**BCAT2, Branched-chain-amino-acid aminotransferase, Macaca mulatta**

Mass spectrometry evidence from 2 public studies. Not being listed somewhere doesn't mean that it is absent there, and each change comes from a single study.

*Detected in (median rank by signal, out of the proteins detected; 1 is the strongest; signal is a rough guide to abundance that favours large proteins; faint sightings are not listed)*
  pancreas [#520 of 5300 (1 study)]
  kidney [#660 of 5900 (1 study)]
  heart [#750 of 3300 (1 study)]
  facial skin [#880 of 3400 (1 study)]
  adrenal gland [#1400 of 7100 (1 study)]
  stomach [#1400 of 6600 (1 study)]
  skeletal muscle [#800 of 2000 (1 study)]
  fallopian tube [#1400 of 6400 (1 study)]
  skin of back [#1400 of 5300 (1 study)]
  ovary [#1400 of 4400 (1 study)]
  pituitary gland [#1800 of 7200 (1 study)]
  aortic arch [#1500 of 4800 (1 study)]
  cecum [#1900 of 6500 (1 study)]
  femoral artery [#1500 of 3500 (1 study)]
  femoral vein [#1500 of 3300 (1 study)]
  seminal plasma [#1100 of 1600 (1 study)]
  uterus [#1900 of 4800 (1 study)]
  ileocecum [#2000 of 5300 (1 study)]
  lung [#2300 of 6200 (1 study)]
  spleen [#2400 of 6400 (1 study)]
  thyroid gland [#2500 of 5000 (1 study)]
  carotid artery [#2400 of 4500 (1 study)]
  duodenum [#2900 of 5900 (1 study)]
  frontal pole [#3300 of 6000 (1 study)]
  thymus [#3700 of 6800 (1 study)]
  hypothalamus [#3700 of 6100 (1 study)]
  supramarginal gyrus [#4300 of 6200 (1 study)]